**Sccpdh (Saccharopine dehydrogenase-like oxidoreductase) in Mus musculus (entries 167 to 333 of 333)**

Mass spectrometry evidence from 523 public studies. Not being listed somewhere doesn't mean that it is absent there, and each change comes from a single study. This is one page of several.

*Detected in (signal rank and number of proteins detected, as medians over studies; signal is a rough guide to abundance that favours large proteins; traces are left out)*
  hippocampal CA pyramidal cell layer: rank 2500 of 3800 (1 study)
  pericytes: rank 2900 of 5000 (1 study)
  glomeruli: rank 4000 of 9700 (1 study)
  gonadal adipose tissue: rank 3300 of 6400 (1 study)
  spleen: rank 3700 of 8200 (6 studies, 1600 to 4900)
  small cell lung cancer cells: rank 3100 of 5700 (1 study)
  sublingual gland: rank 2600 of 3900 (1 study)
  hippocampal graft (Homo sapiens with Mus musculus): rank 3700 of 7600 (1 study)
  cultured microglia: rank 3600 of 7000 (1 study)
  mast cells: rank 3500 of 6600 (1 study)
  submandibular gland: rank 2700 of 3900 (1 study)
  gastruloids: rank 3100 of 5000 (1 study)
  BV-2 cells: rank 4000 of 8100 (1 study)
  MH22a cells: rank 3500 of 6300 (1 study)
  neuroblastoma tumor: rank 4100 of 8200 (2 studies, 4000 to 4100)
  cecum: rank 2900 of 4200 (1 study)
  Ba/F3 cells: rank 3200 of 4900 (1 study)
  peritoneal mast cells: rank 3200 of 4700 (1 study)
  CD4+ T cells: rank 4000 of 7400 (3 studies, 3800 to 4700)
  neocortex: rank 3400 of 5100 (1 study)
  T cells: rank 4100 of 7400 (1 study)
  cytotoxic T cells: rank 3900 of 6800 (2 studies, 3500 to 4300)
  podocytes: rank 4200 of 7400 (1 study)
  N9 microglia: rank 3900 of 6300 (1 study)
  CD8+ T cells: rank 4300 of 7400 (4 studies, 3200 to 5300)
  liver: rank 4200 of 6800 (15 studies, middle half 3400 to 4600)
  lung tumor: rank 3800 of 5500 (1 study)
  Th17 cells: rank 4000 of 6000 (1 study)
  hepatocytes: rank 4500 of 7700 (2 studies, 4500 to 4600)
  γδT17 cells: rank 4100 of 6100 (1 study)
  splenic red pulp macrophages: rank 4200 of 6400 (1 study)
  ML-1 cells: rank 4400 of 7100 (1 study)
  blood progenitor cells: rank 4900 of 8300 (1 study)
  peritoneal macrophages: rank 4500 of 6800 (1 study)
  hematopoietic progenitor cells: rank 4500 of 6600 (1 study)
  lymph node T cells: rank 4600 of 7000 (1 study)
  thymus: rank 5000 of 8000 (1 study)
  pluripotent stem cells: rank 4900 of 7000 (1 study)

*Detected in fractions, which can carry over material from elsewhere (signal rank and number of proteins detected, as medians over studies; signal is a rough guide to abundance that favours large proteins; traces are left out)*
  mesothelial cells, membranes: rank 230 of 6000 (1 study)
  small intestinal epithelial cells, membranes: rank 300 of 6400 (1 study)
  prefrontal cortex, synaptic membranes: rank 300 of 3100 (1 study)
  retina, membranes: rank 370 of 4200 (1 study)
  hippocampus, autophagic vesicles: rank 260 of 1800 (1 study)
  striatum, synaptic membranes: rank 380 of 2700 (2 studies, 250 to 510)
  small intestinal epithelial cells, cytosol: rank 530 of 4900 (1 study)
  skeletal muscle, integral membranes: rank 250 of 1100 (1 study)
  heart, integral membranes: rank 250 of 1100 (1 study)
  testis, 80S ribosomes: rank 280 of 1400 (1 study)
  heart, membranes: rank 470 of 3800 (2 studies, 360 to 580)
  striatum synaptosomes, synaptosomes: rank 400 of 2500 (1 study)
  forebrain, integral membranes: rank 360 of 1900 (1 study)
  brain, myelin: rank 290 of 1300 (2 studies, 250 to 340)
  pachytene/diplotene/diakinesis spermatocytes, chromatin: rank 370 of 2000 (1 study)
  urinary bladder, integral membranes: rank 380 of 1800 (1 study)
  heart, mitochondria: rank 330 of 1400 (5 studies, 230 to 540)
  heart, decellularized extracellular matrix: rank 490 of 2600 (1 study)
  hippocampus, synaptosomes: rank 680 of 4900 (4 studies, 320 to 1100)
  cerebral cortex, synaptic fraction: rank 400 of 1700 (1 study)
  cerebellum, synaptic membranes: rank 560 of 3000 (1 study)
  inferior colliculus, synaptosome-enriched P2 fraction: rank 700 of 4700 (1 study)
  brain, mitochondria: rank 500 of 2400 (3 studies, 170 to 630)
  striatum, synaptosomes: rank 940 of 7800 (1 study)
  hippocampus, P2 membrane fraction: rank 600 of 2900 (1 study)
  brain and spinal cord, myelin: rank 760 of 4400 (1 study)
  cerebral cortex, synaptosomes: rank 920 of 6400 (2 studies, 670 to 1200)
  brain, membranes: rank 740 of 3900 (3 studies, 480 to 750)
  heart left ventricle, soluble fraction: rank 800 of 3800 (1 study)
  synaptosomes: rank 730 of 3000 (1 study)
  brain, synaptic vesicles: rank 770 of 3100 (1 study)
  cortical neuron soma, soma: rank 1100 of 5800 (1 study)
  spinal cord, insoluble fraction: rank 900 of 3800 (1 study)
  hippocampus, FACS-sorted mossy fiber synaptosomes: rank 720 of 2400 (1 study)
  cortical neuron neurites, neurites: rank 1000 of 4500 (1 study)
  frontal cortex, synaptosomes: rank 830 of 3000 (1 study)
  brown adipocytes, mitochondria: rank 920 of 3200 (1 study)
  brown adipose tissue, mitochondria: rank 1200 of 4300 (1 study)
  bone marrow, membranes: rank 1900 of 8500 (1 study)
  C2C12 cells, cytoplasm: rank 1900 of 6900 (1 study)

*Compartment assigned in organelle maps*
  plasma membrane: liver

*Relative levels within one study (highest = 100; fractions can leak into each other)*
  heart mitochondria 100, brown adipose tissue mitochondria 27, kidney mitochondria 22, liver mitochondria 16
  left ventricle 100, right ventricle 97, left atrium 45, right atrium 41
  brain 100, kidney 23, liver 5
  microglia 100, cultured microglia 38, BV-2 cells 29
  brain 100, kidney 36, liver 22
  heart 100, brain 45, skeletal muscle 27, lung 26, down to liver 7
  dorsal spinal cord 100, dorsal root ganglion 39, sciatic nerve 29, paw skin 11
  fractions of neural stem cells: nucleus 100, whole 61, cytosol 30
  fractions of 4T1 cells: 2800 g pellet 100, blebbisomes 75, motile vesicles 40, large extracellular vesicles 22, down to small extracellular vesicles 4

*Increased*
  Myc knockout vs control, in splenic follicular B cells from mice, sorted and activated in culture with anti-IgM and IL-4 for 24 h: 1.5x (n=3)
  TLR9 ligand added vs none, in wild-type B cells stimulated with anti-IgM and anti-CD40, in splenic CD23+ B cells from mice, purified and stimulated in vitro: 1.6x (n=4)
  TLR9 ligand added vs none, in Rock1 knockout B cells stimulated with anti-IgM and anti-CD40, in splenic CD23+ B cells from mice, purified and stimulated in vitro: 1.7x (n=4)
  4 weeks vs 1 week of age, in brain of C57BL/6J mice: 1.6x (n=9)
  CD3/CD28 activation for 48 h vs non-stimulated, empty vector, in primary CD4+ T cells from mice transduced with an empty vector: 2.3x (n=4)
  SGC-0946 vs DMSO, in mouse CD8 T cells activated and expanded in culture for 8 days: 2.9x (n=4)
  CYLD-deficient vs wild-type, day 3 of reprogramming, in mouse embryonic fibroblasts and early iPSC colonies during reprogramming with Yamanaka factors: 2.7x (n=3)
  CYLD-deficient vs wild-type, day 4 of reprogramming, in mouse embryonic fibroblasts and early iPSC colonies during reprogramming with Yamanaka factors: 2.7x (n=3)
  Wdr7 knockout vs control sgRNA, in post-nuclear supernatant of doxycycline-induced Cas9 mouse embryonic fibroblasts: 1.7x (n=4)
  2i + LIF medium vs serum + LIF medium, in 46C mouse embryonic stem cells: 2.8x (n=2)
  120 h vs 0 h, in mouse embryonic stem cell-derived gastruloids: 1.5x (n=3)
  6-AN/Cys@ZIF-8 (24 h) vs untreated, in mouse Hepa1-6 hepatoma cells: 1.6x (n=4)
  Foxn1 overexpression vs GFP control, both in normoxia, in cultured mouse keratinocytes co-cultured with dermal fibroblasts: 2x
  Foxn1 overexpression vs GFP control, both in hypoxia, in cultured mouse keratinocytes co-cultured with dermal fibroblasts: 2.5x
  AEP knockout vs wild type, in kidney lysosomal fractions of mice: quantified only in AEP knockout (n=3)
  DEN-induced tumor vs saline-treated liver, in mitochondria isolated from liver of adult C3H/HeJ mice: 2.4x (n=8)
  DEN-induced tumor vs nontumor tissue of DEN-treated mice, in mitochondria isolated from liver of adult C3H/HeJ mice: 2.5x (n=9)
  hepatocyte Tsc1 knockout with RagA GTP vs wild type, in livers of adult female mice after 24 h fasting: 1.4x (n=4)
  liver-specific Lonp1 knockout vs wild type, in liver of mice: 2.4x (n=3)
  4F mini-oocytes (day 21) vs in vivo fully grown oocytes, in oocyte-like cells (mini-oocytes) induced in culture from mouse embryonic stem cells vs fully grown oocytes collected from ovaries of mice: 2.1x (n=3)
  8F mini-oocytes (day 21) vs in vivo fully grown oocytes, in oocyte-like cells (mini-oocytes) induced in culture from mouse embryonic stem cells vs fully grown oocytes collected from ovaries of mice: 1.5x (n=3)
  E15.5 vs E14, in neocortex lysate of CD-1 mice: 1.6x (n=3)
  beta-cell Atg7 knockout vs littermate control, in islets of Langerhans from young adult mice: 1.7x (n=3)
  ERK inhibitor (24 h) vs DMSO, in primary myoblasts isolated from mouse gastrocnemius muscle and expanded in culture: 2.4x (n=3)
  AdipoR1 knockout vs wild type, in neural retina of mice: 1.5x (n=6)
  zygotene vs leptotene spermatocytes, in sorted male germ cells from mouse testis: 2.3x (n=3)
  early pachytene vs zygotene spermatocytes, in sorted male germ cells from mouse testis: 1.9x (n=3)
  cold (5 °C) vs thermoneutral (30 °C), 3 weeks, in subcutaneous white adipose tissue of male C57BL/6J mice: 1.6x (n=5)
  hypoxia vs normoxia, wild type, in murine T cells: 3.3x (n=4)

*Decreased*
  LPS and IL-4 (24 h) vs naive, in CD19+ B cells sorted from lymph nodes of adult C57BL/6 mice: 2x (n=3)
  anti-CD40 (40 h) vs naive, in B cells purified from lymph nodes of adult C57BL/6 mice: 3.1x (n=3)
  anti-CD40 + IL-4 (40 h) vs naive, in B cells purified from lymph nodes of adult C57BL/6 mice: 2.1x (n=3)
  anti-IgM (40 h) vs naive, in B cells purified from lymph nodes of adult C57BL/6 mice: 2.2x (n=3)
  anti-IgM + anti-CD40 (40 h) vs naive, in B cells purified from lymph nodes of adult C57BL/6 mice: 2.3x (n=3); this study has 2 more such comparisons
  Compound 27 Elovl1 inhibitor (7 days) vs vehicle, in membrane fraction of bone marrow cells from INR leukemic mice co-cultured with bone marrow endothelial cells: 2.1x (n=3)
  Usp30 knockout vs wild type, IL-2 maintained, in in vitro activated cytotoxic T lymphocytes from mouse, maintained in IL-2: 2.3x (n=4)
  Usp30 knockout vs wild type, both restimulated with anti-CD3 for 4.5 h plus cycloheximide, in in vitro activated cytotoxic T lymphocytes from mouse, maintained in IL-2: 2.1x (n=4)
  day 3 vs day 0 of reprogramming, wild-type, in mouse embryonic fibroblasts and early iPSC colonies during reprogramming with Yamanaka factors: 2.3x (n=3)
  48 h of epiblast-like cell induction vs untreated, in mouse embryonic stem cells (E14TG2a) differentiated towards epiblast-like cells: 2.1x (n=4)
  72 h of epiblast-like cell induction vs untreated, in mouse embryonic stem cells (E14TG2a) differentiated towards epiblast-like cells: 2.9x (n=4)
  serum/LIF steady state vs 2iL ground state, in mouse E14Tg2a embryonic stem cells: 6.6x (n=3)
  epiblast-like stem cells (72 h) vs 2iL ground state, in mouse E14Tg2a embryonic stem cells: quantified only in 2iL ground state (n=3)
  2iL to serum/LIF for 1 day vs 2iL, in mouse E14Tg2a embryonic stem cells: 2.8x (n=3)
  2iL to serum/LIF for 3 days vs 2iL, in mouse E14Tg2a embryonic stem cells: quantified only in 2iL ground state (n=3)
  2iL to serum/LIF for 7 days vs 2iL, in mouse E14Tg2a embryonic stem cells: quantified only in 2iL ground state (n=3)
  Mterf4 knockout vs control, in Percoll-purified mitochondria from hearts of mice: 1.7x (n=4)
  Rbm20 P635L knock-in vs wild type, in NP-40 soluble fraction of left ventricles of 14-17 week old mice: 1.5x (n=6)
  Rbm20 R636Q knock-in vs wild type, in NP-40 soluble fraction of left ventricles of 14-17 week old mice: 1.3x (n=6)
  postnatal day 30 vs postnatal day 1, wild type, in whole lenses of postnatal day 30 C57BL/6J mice vs whole lenses of postnatal day 1 C57BL/6J mice: 1.9x (n=3)
  4 weeks vs 1 week of age, in liver of C57BL/6J mice: 2.1x (n=10)
  postnatal day 5 vs day 2, in oocytes isolated from mouse ovaries: 2.2x (n=6)
  postnatal day 15 vs day 10, in oocytes isolated from mouse ovaries: 1.8x (n=6)
  spared nerve injury vs sham surgery, 14 days after, in sciatic nerve of 4-week-old male mice: 1.6x (n=6)
  human aromatase overexpression (AROM+) vs wild type, in testis of 11-month-old male mice: 1.8x (n=3)
  Mov10l1 conditional knockout vs littermate control, in testes of adult mice: 2.3x (n=5)
  NHWD870 (4 mg/kg, 3 weeks) vs untreated, in testis of six-week-old male C57 mice: 1.3x (n=3)
  high-fat diet vs control diet, in visceral white adipose tissue of adult male C57BL/6 mice: 1.7x (n=6)

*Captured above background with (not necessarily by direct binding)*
  Biotin-pd7SK pull-down vs scrambled Biotin-scr control, in streptavidin pull-downs with biotinylated RNA oligonucleotides from lysate of mouse NSC-34 cells: quantified only in 7SK pull-down (n=3)
  B2 SINE 5' fragment RNA pull-down vs biotin-only pull-down, in sciatic nerve axoplasm of mice, pulled down with biotinylated RNA: 3x (n=3)
  B2 SINE 3' fragment RNA pull-down vs biotin-only pull-down, in sciatic nerve axoplasm of mice, pulled down with biotinylated RNA: 3.2x (n=3)

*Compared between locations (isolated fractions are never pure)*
  MoVes vs small EVs, in extracellular vesicles from mouse 4T1 breast cancer cells: 11x higher (n=3)
  MoVes vs large EVs, in extracellular vesicles from mouse 4T1 breast cancer cells: 1.5x higher (n=3)
  cerebellum vs hippocampus, males, in Mus musculus synaptic membranes: 1.5x higher (n=4)
  GFP-positive interneurons vs GFP-negative cells, both sham, in Mus musculus: 1.8x lower (n=6)
  dorsal spinal cord vs dorsal root ganglia, in Mus musculus: 2.6x higher (n=6)
  RFP-positive vs reporter-negative cells, in FACS-sorted cells from mouse embryonic stem cell-derived gastruloids: 2x higher (n=3)
  heart vs brown adipose tissue, in Mus musculus mitochondria: 3.7x higher (n=5)
  villi vs crypts, both pair-fed, in Mus musculus: 2.3x higher (n=7)
  kidney vs brain, in Mus musculus: 4.5x lower (n=2)
  kidney vs brain, in Mus musculus: 2.8x lower (n=2)
  left atrium vs left ventricle, in heart tissue of mice: 2.2x lower (n=3)
  liver vs heart, in Mus musculus mitochondria: 4.9x lower (n=5)
  liver vs brain, in Mus musculus: 19x lower (n=2)
  liver vs brain, in Mus musculus: 4.5x lower (n=2)
  nucleus vs whole cell input, in mouse neural stem cells: 1.6x higher (n=4)
  nucleus vs cytosol, in mouse neural stem cells: 3.3x higher (n=4)
  outer nuclear layer vs photoreceptor segments, in control mice, in Mus musculus: 1.7x lower (n=6)
  right atrium vs right ventricle, in heart tissue of mice: 2.3x lower (n=3)

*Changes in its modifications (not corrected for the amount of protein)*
  S217 phosphorylation (Q8R127): 72 h of epiblast-like cell induction vs untreated, in mouse embryonic stem cells (E14TG2a) differentiated towards epiblast-like cells: quantified only in 0 min (n=4)